# Proteins co-purifying with FLAG-tagged Vps8B from Tetrahymena thermophila, compared with an untagged control

CORVET is a six-subunit tethering complex that docks vesicles on early endosomal membranes. Tetrahymena has lost the related HOPS complex but carries several paralogs of most CORVET subunits, including six versions of the CORVET-specific subunit Vps8. Here the Vps8B paralog was tagged with FLAG at its own gene locus and captured on anti-FLAG beads from cryo-milled cell lysates. Untagged wild-type CU428 cells processed the same way show which proteins bind the beads regardless of bait.

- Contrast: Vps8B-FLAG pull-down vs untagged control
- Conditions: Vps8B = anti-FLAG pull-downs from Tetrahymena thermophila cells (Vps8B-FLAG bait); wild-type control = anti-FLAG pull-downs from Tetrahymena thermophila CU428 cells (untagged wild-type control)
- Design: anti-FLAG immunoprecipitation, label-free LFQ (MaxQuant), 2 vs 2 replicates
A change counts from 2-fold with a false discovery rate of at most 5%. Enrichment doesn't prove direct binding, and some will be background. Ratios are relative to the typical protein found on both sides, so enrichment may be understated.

Of 206 proteins tested, 6 were enriched.

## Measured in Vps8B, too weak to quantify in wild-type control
- TTHERM_00393150 complex core vacuolar protein — 2/2 replicates
- TTHERM_01205260 sorting-like protein — 2/2 replicates
- TTHERM_00294740 amine-terminal region protein — 2/2 replicates
- TTHERM_00463740 sorting protein — 2/2 replicates
- TTHERM_000777289 growth beta receptor associated protein, putative — 2/2 replicates
- TTHERM_000077749 protein sorting-associated protein — 2/2 replicates

Nearly all proteins that are found only with the bait are annotated as vacuolar protein sorting factors. These include a class C core vacuolar protein and a TGF-beta receptor-associated protein, the family that contains the Vps3 subunit of CORVET, which fits capture of an intact hexamer. A few metabolic enzymes, such as an isomerase and an amino acid dehydrogenase, may be nonspecific binders.